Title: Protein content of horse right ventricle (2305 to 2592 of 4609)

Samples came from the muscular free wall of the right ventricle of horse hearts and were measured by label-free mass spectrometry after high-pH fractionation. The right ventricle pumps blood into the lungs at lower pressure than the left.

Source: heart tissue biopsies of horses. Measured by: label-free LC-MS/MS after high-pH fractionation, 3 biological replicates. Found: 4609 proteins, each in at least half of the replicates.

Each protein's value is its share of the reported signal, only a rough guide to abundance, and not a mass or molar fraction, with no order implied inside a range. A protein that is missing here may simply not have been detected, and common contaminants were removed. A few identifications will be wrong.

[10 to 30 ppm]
- septin 6 ("SEPT6")
- ATP-binding cassette, sub-family F (GCN20), member 1 (ABCF1)
- ATP-binding cassette, sub-family F (GCN20), member 2 (ABCF2)
- family with sequence similarity 175, member B (ABRAXAS2)
- Uncharacterized protein (ACE)
- actin-like 6A (ACTL6A)
- adenosine deaminase-like (ADAL)
- adhesion regulating molecule 1 (ADRM1)
- Adenylosuccinate synthetase (ADSS)
- 1-acylglycerol-3-phosphate O-acyltransferase 2 (AGPAT2)
- v-akt murine thymoma viral oncogene homolog 2 (AKT2)
- adaptor-related protein complex 3, delta 1 subunit (AP3D1)
- Rho GTPase activating protein 17 (ARHGAP17)
- ariadne RBR E3 ubiquitin protein ligase 2 (ARIH2)
- ADP-ribosylation factor-like 15 (ARL15)
- actin related protein 2/3 complex, subunit 1B, 41kDa (ARPC1B)
- armadillo repeat gene deleted in velocardiofacial syndrome (ARVCF)
- arginyltransferase 1 (ATE1)
- autophagy related 3 (ATG3)
- autophagy related 7 (ATG7)
- atlastin GTPase 3 (ATL3)
- ATPase, H+ transporting, lysosomal accessory protein 2 (ATP6AP2)
- ATPase, H+ transporting, lysosomal V0 subunit a1 (ATP6V0A1)
- ataxin 2-like (ATXN2L)
- BUB3 mitotic checkpoint protein (BUB3)
- chromosome 16 open reading frame 62 (C16orf62)
- chromosome 1 open reading frame 198 (C1orf198)
- small integral membrane protein 20 (C4orf52)
- complement component 8, alpha polypeptide (C8A)
- calcium channel, voltage-dependent, beta 2 subunit (CACNB2)
- calcium/calmodulin-dependent protein kinase I (CAMK1)
- capping protein (actin filament), gelsolin-like (CAPG)
- coactivator-associated arginine methyltransferase 1 (CARM1)
- carnosine synthase 1 (CARNS1)
- cysteinyl-tRNA synthetase 2, mitochondrial (putative) (CARS2)
- coiled-coil and C2 domain containing 1B (CC2D1B)
- cell division cycle and apoptosis regulator 1 (CCAR1)
- coiled-coil domain containing 43 (CCDC43)
- coiled-coil domain containing 47 (CCDC47)
- CDC42 binding protein kinase beta (DMPK-like) (CDC42BPB)
- coiled-coil-helix-coiled-coil-helix domain containing 6 (CHCHD6)
- coiled-coil-helix-coiled-coil-helix domain containing 7 (CHCHD7)
- charged multivesicular body protein 5 (CHMP5)
- charged multivesicular body protein 6 (CHMP6)
- cytoplasmic linker associated protein 2 (CLASP2)
- clathrin, light chain A (CLTA)
- C-x(9)-C motif containing 2 (CMC2)
- CCHC-type zinc finger, nucleic acid binding protein (CNBP)
- ciliary neurotrophic factor receptor (CNTFR)
- COMM domain containing 5 (COMMD5)
- coactosin-like F-actin binding protein 1 (COTL1)
- COX16 cytochrome c oxidase assembly homolog (S. cerevisiae) (COX16)
- COX20 cytochrome C oxidase assembly factor (COX20)
- carboxypeptidase N, polypeptide 2 (CPN2)
- calcineurin-like phosphoesterase domain containing 1 (CPPED1)
- casein kinase 1, alpha 1 (CSNK1A1L)
- casein kinase 2, alpha prime polypeptide (CSNK2A2)
- cathepsin Z (CTSZ)
- dishevelled associated activator of morphogenesis 1 (DAAM1)
- aspartyl-tRNA synthetase 2, mitochondrial (DARS2)
- DDB1 and CUL4 associated factor 6 (DCAF6)
- dynactin 4 (p62) (DCTN4)
- DEK proto-oncogene (DEK)
- DNA fragmentation factor, 45kDa, alpha polypeptide (DFFA)
- dehydrogenase/reductase (SDR family) member 1 (DHRS1)
- DIP2 disco-interacting protein 2 homolog B (Drosophila) (DIP2B)
- dyskeratosis congenita 1, dyskerin (DKC1)
- DnaJ (Hsp40) homolog, subfamily C, member 13 (DNAJC13)
- DnaJ (Hsp40) homolog, subfamily C, member 3 (DNAJC3)
- glutamyl-tRNA synthetase 2, mitochondrial (EARS2)
- enoyl-CoA delta isomerase 2 (ECI2)
- ECSIT signalling integrator (ECSIT)
- enhancer of mRNA decapping 4 (EDC4)
- eukaryotic translation initiation factor 2B, subunit 1 alpha, 26kDa (EIF2B1)
- eukaryotic translation initiation factor 2D (EIF2D)
- eukaryotic translation initiation factor 3, subunit K (EIF3K)
- eukaryotic translation initiation factor 4E family member 3 (EIF4E3)
- Uncharacterized protein (ENSECAG00000000325)
- Purine nucleoside phosphorylase (ENSECAG00000003847)
- Histone H2B (ENSECAG00000008171)
- Uncharacterized protein (ENSECAG00000009892)
- Uncharacterized protein (ENSECAG00000011080)
- Glutamyl-tRNA(Gln) amidotransferase subunit C, mitochondrial (ENSECAG00000011118)
- Uncharacterized protein (ENSECAG00000011784)
- Uncharacterized protein (ENSECAG00000017415)
- RAB guanine nucleotide exchange factor (GEF) 1 (ENSECAG00000017750)
- Uncharacterized protein (ENSECAG00000019567)
- Uncharacterized protein (ENSECAG00000024987)
- ectonucleoside triphosphate diphosphohydrolase 1 (ENTPD1)
- Equus caballus EPM2A (laforin) interacting protein 1 (EPM2AIP1), mRNA. (EPM2AIP1)
- ER lipid raft associated 1 (ERLIN1)
- endothelial cell adhesion molecule (ESAM)
- exocyst complex component 7 (EXOC7)
- Fas associated factor family member 2 (FAF2)
- family with sequence similarity 136, member A (FAM136A)
- family with sequence similarity 172, member A (FAM172A)
- phenylalanyl-tRNA synthetase 2, mitochondrial (FARS2)
- Equus caballus Finkel-Biskis-Reilly murine sarcoma virus (FBR-MuSV) ubiquitously expressed (FAU), mRNA. (FAU)
- F-box protein 40 (FBXO40)
- ferredoxin reductase (FDXR)
- formin homology 2 domain containing 3 (FHOD3)
- FK506 binding protein 8, 38kDa (FKBP8)
- fructosamine 3 kinase related protein (FN3KRP)
- FUN14 domain containing 1 (FUNDC1)
- glutamate-cysteine ligase, catalytic subunit (GCLC)
- golgi-associated, gamma adaptin ear containing, ARF binding protein 1 (GGA1)
- glycerol kinase (GK)
- galactosidase, beta 1 (GLB1)
- GDP-mannose 4,6-dehydratase (GMDS)
- glucosamine-phosphate N-acetyltransferase 1 (GNPNAT1)
- golgin A3 (GOLGA3)
- golgi-associated PDZ and coiled-coil motif containing (GOPC)
- glutamic-pyruvate transaminase (alanine aminotransferase) (GPT)
- GTP binding protein 3 (mitochondrial) (GTPBP3)
- histidyl-tRNA synthetase 2, mitochondrial (HARS2)
- HECT domain containing E3 ubiquitin protein ligase 1 (HECTD1)
- high mobility group box 3 (HMGB3)
- homer homolog 2 (Drosophila) (HOMER2)
- heat shock 105kDa/110kDa protein 1 (HSPH1)
- HIV-1 Tat interactive protein 2, 30kDa (HTATIP2)
- interleukin 1 receptor accessory protein (IL1RAP)
- interleukin enhancer binding factor 2 (ILF2)
- inosine triphosphatase (nucleoside triphosphate pyrophosphatase) (ITPA)
- intersectin 1 (SH3 domain protein) (ITSN1)
- KH domain containing, RNA binding, signal transduction associated 1 (KHDRBS1)
- kinesin family member 21A (KIF21A)
- karyopherin alpha 1 (importin alpha 5) (KPNA1)
- karyopherin alpha 3 (importin alpha 4) (KPNA3)
- LanC lantibiotic synthetase component C-like 2 (bacterial) (LANCL2)
- LETM1 domain containing 1 (LETMD1)
- lectin, galactoside-binding-like (LGALSL)
- leucine rich repeat containing 40 (LRRC40)
- leucine rich repeat containing 57 (LRRC57)
- LSM14A, SCD6 homolog A (S. cerevisiae) (LSM14A)
- LSM3 homolog, U6 small nuclear RNA associated (S. cerevisiae) (LSM3)
- Uncharacterized protein (LUC7L2)
- mannose-6-phosphate receptor (cation dependent) (M6PR)
- chromosome 2 open reading frame 47 (MAIP1)
- mitogen-activated protein kinase 9 (MAPK9)
- mitogen-activated protein kinase-activated protein kinase 3 (MAPKAPK3)
- methionyl-tRNA synthetase 2, mitochondrial (MARS2)
- metallo-beta-lactamase domain containing 2 (MBLAC2)
- multiple inositol-polyphosphate phosphatase 1 (MINPP1)
- methylmalonic aciduria (cobalamin deficiency) cblA type (MMAA)
- MOB kinase activator 1A (MOB1A)
- mannosyl-oligosaccharide glucosidase (MOGS)
- membrane protein, palmitoylated 6 (MAGUK p55 subfamily member 6) (MPP6)
- methylthioribose-1-phosphate isomerase 1 (MRI1)
- mitochondrial ribosomal protein L20 (MRPL20)
- mitochondrial ribosomal protein L21 (MRPL21)
- mitochondrial ribosomal protein L22 (MRPL22)
- mitochondrial ribosomal protein L44 (MRPL44)
- Mitochondrial 39S ribosomal protein L48-like protein (MRPL48)
- mitochondrial ribosomal protein L53 (MRPL53)
- mitochondrial ribosomal protein S10 (MRPS10)
- mitochondrial ribosomal protein S11 (MRPS11)
- mitochondrial ribosomal protein S14 (MRPS14)
- mitochondrial ribosomal protein S18A (MRPS18A)
- mitochondrial ribosomal protein S24 (MRPS24)
- mitochondrial ribosomal protein S28 (MRPS28)
- metastasis associated 1 family, member 2 (MTA2)
- methylenetetrahydrofolate dehydrogenase (NADP+ dependent) 2-like (MTHFD2L)
- myotubularin 1 (MTM1)
- mitochondrial translational release factor 1-like (MTRF1L)
- mitochondrial E3 ubiquitin protein ligase 1 (MUL1)
- MYB binding protein (P160) 1a (MYBBP1A)
- myosin, light chain 9, regulatory (MYL9)
- nuclear cap binding protein subunit 2, 20kDa (NCBP2)
- NCK-associated protein 1 (NCKAP1)
- NADH dehydrogenase (ubiquinone) complex I, assembly factor 1 (NDUFAF1)
- nexilin (F actin binding protein) (NEXN)
- nuclear factor I/B (NFIB)
- nucleoside-triphosphatase, cancer-related (NTPCR)
- nudix (nucleoside diphosphate linked moiety X)-type motif 12 (NUDT12)
- nudix (nucleoside diphosphate linked moiety X)-type motif 21 (NUDT21)
- nucleoporin 93kDa (NUP93)
- O-sialoglycoprotein endopeptidase (OSGEP)
- prolyl-tRNA synthetase 2, mitochondrial (putative) (PARS2)
- phosphatidylcholine transfer protein (PCTP)
- phosphate cytidylyltransferase 1, choline, alpha (PCYT1A)
- programmed cell death 10 (PDCD10)
- peroxisomal biogenesis factor 19 (PEX19)
- phosphatidylinositol-4,5-bisphosphate 3-kinase, catalytic subunit beta (PIK3CB)
- protein (peptidylprolyl cis/trans isomerase) NIMA-interacting, 4 (parvulin) (PIN4)
- pirin (iron-binding nuclear protein) (PIR)
- pitrilysin metallopeptidase 1 (PITRM1)
- phospholipase C, beta 4 (PLCB4)
- phospholipase C, delta 1 (PLCD1)
- Uncharacterized protein (PLGRKT)
- patatin-like phospholipase domain containing 7 (PNPLA7)
- polymerase (RNA) II (DNA directed) polypeptide B, 140kDa (POLR2B)
- phosphoribosyl pyrophosphate amidotransferase (PPAT)
- phosphopantothenoylcysteine synthetase (PPCS)
- PTPRF interacting protein, binding protein 1 (liprin beta 1) (PPFIBP1)
- Uncharacterized protein (PPP2R5A)
- protein phosphatase 2, regulatory subunit B, delta (PPP2R5D)
- protein phosphatase 3, catalytic subunit, beta isozyme (PPP3CB)
- peroxiredoxin 4 (PRDX4)
- prolactin regulatory element binding (PREB)
- prolyl endopeptidase-like (PREPL)
- Equus caballus protein kinase, AMP-activated, alpha 1 catalytic subunit (PRKAA1), mRNA. (PRKAA1)
- Equus caballus protein kinase, AMP-activated, gamma 1 non-catalytic subunit (PRKAG1), mRNA. (PRKAG1)
- protein kinase, cGMP-dependent, type I (PRKG1)
- phosphoribosyl pyrophosphate synthetase-associated protein 1 (PRPSAP1)
- proteasome (prosome, macropain) subunit, beta type, 8 (PSMB8)
- paraspeckle component 1 (PSPC1)
- prostaglandin reductase 1 (PTGR1)
- protein tyrosine kinase 2 (PTK2)
- pyrroline-5-carboxylate reductase-like (PYCR3)
- RAB8A, member RAS oncogene family (RAB8A)
- Ran GTPase activating protein 1 (RANGAP1)
- Uncharacterized protein (RAP2C)
- Ras interacting protein 1 (RASIP1)
- RAS-like, family 12 (RASL12)
- reticulocalbin 2, EF-hand calcium binding domain (RCN2)
- reticulocalbin 3, EF-hand calcium binding domain (RCN3)
- RCSD domain containing 1 (RCSD1)
- v-rel avian reticuloendotheliosis viral oncogene homolog A (RELA)
- regulation of nuclear pre-mRNA domain containing 1B (RPRD1B)
- 40S ribosomal protein S27 (RPS27L)
- ribosomal protein S6 kinase, 90kDa, polypeptide 3 (RPS6KA3)
- ribonucleotide reductase M1 (RRM1)
- scaffold attachment factor B (SAFB)
- secretory carrier membrane protein 3 (SCAMP3)
- scribbled planar cell polarity protein (SCRIB)
- selenophosphate synthetase 1 (SEPHS1)
- splicing factor 3b, subunit 3, 130kDa (SF3B3)
- sideroflexin 3 (SFXN3)
- sarcoglycan, epsilon (SGCE)
- SH3-domain GRB2-like 1 (SH3GL1)
- serine hydroxymethyltransferase 1 (soluble) (SHMT1)
- solute carrier family 20 (phosphate transporter), member 2 (SLC20A2)
- solute carrier family 30 (zinc transporter), member 9 (SLC30A9)
- synuclein, gamma (breast cancer-specific protein 1) (SNCG)
- small nuclear ribonucleoprotein polypeptide A (SNRPA)
- small nuclear ribonucleoprotein polypeptide G (SNRPG)
- syntrophin, beta 2 (dystrophin-associated protein A1, 59kDa, basic component 2) (SNTB2)
- NHP2 non-histone chromosome protein 2-like 1 (S. cerevisiae) (SNU13)
- sorting nexin 4 (SNX4)
- sperm associated antigen 7 (SPAG7)
- serrate, RNA effector molecule (SRRT)
- signal sequence receptor, delta (SSR4)
- staufen double-stranded RNA binding protein 1 (STAU1)
- staufen double-stranded RNA binding protein 2 (STAU2)
- STT3B, subunit of the oligosaccharyltransferase complex (catalytic) (STT3B)
- STIP1 homology and U-box containing protein 1, E3 ubiquitin protein ligase (STUB1)
- syntaxin binding protein 6 (amisyn) (STXBP6)
- small ubiquitin-like modifier 1 (SUMO1)
- suppressor of var1, 3-like 1 (S. cerevisiae) (SUPV3L1)
- supervillin (SVIL)
- spectrin repeat containing, nuclear envelope 1 (SYNE1)
- TAP binding protein (tapasin) (TAPBP)
- TBC1 domain family, member 4 (TBC1D4)
- tubulin folding cofactor D (TBCD)
- transcription factor B1, mitochondrial (TFB1M)
- TIA1 cytotoxic granule-associated RNA binding protein-like 1 (TIAL1)
- translocase of inner mitochondrial membrane 22 homolog (yeast) (TIMM22)
- translocase of inner mitochondrial membrane domain containing 1 (TIMMDC1)
- transmembrane emp24 protein transport domain containing 5 (TMED5)
- transmembrane emp24 domain-containing protein 7 precursor (TMED7)
- TATA element modulatory factor 1 (TMF1)
- TRAF2 and NCK interacting kinase (TNIK)
- Equus caballus TNNI3 interacting kinase (TNNI3K), mRNA. (TNNI3K)
- tensin like C1 domain containing phosphatase (tensin 2) (TNS2)
- translocase of outer mitochondrial membrane 6 homolog (yeast) (TOMM6)
- tumor protein p53 binding protein 1 (TP53BP1)
- tropomyosin 4 (TPM4)
- transformer 2 beta homolog (Drosophila) (TRA2B)
- tRNA methyltransferase 10 homolog C (S. cerevisiae) (TRMT10C)
- tRNA nucleotidyl transferase, CCA-adding, 1 (TRNT1)
- tetratricopeptide repeat domain 37 (TTC37)
- Tubulin gamma chain (TUBG1)
- tubulin, gamma complex associated protein 3 (TUBGCP3)
- ubiquitin-conjugating enzyme E2H (UBE2H)
- ubiquitin-conjugating enzyme E2I (UBE2I)
- ubiquitin-like 5 (UBL5)
- ubiquitin carboxyl-terminal hydrolase L5 (UCHL5)
- ubiquitin-fold modifier conjugating enzyme 1 (UFC1)
- ubiquitin-fold modifier 1 (UFM1)
- UDP-glucose 6-dehydrogenase (UGDH)
- ubiquitin specific peptidase 10 (USP10)
- vacuolar protein sorting 26 homolog B (S. pombe) (VPS26B)
- vacuolar protein sorting 28 homolog (S. cerevisiae) (VPS28)
- vacuolar protein sorting 45 homolog (S. cerevisiae) (VPS45)
- WD repeat domain 37 (WDR37)
- WNK lysine deficient protein kinase 1 (WNK1)
- Y box binding protein 3 (YBX3)
- YTH domain family, member 2 (YTHDF2)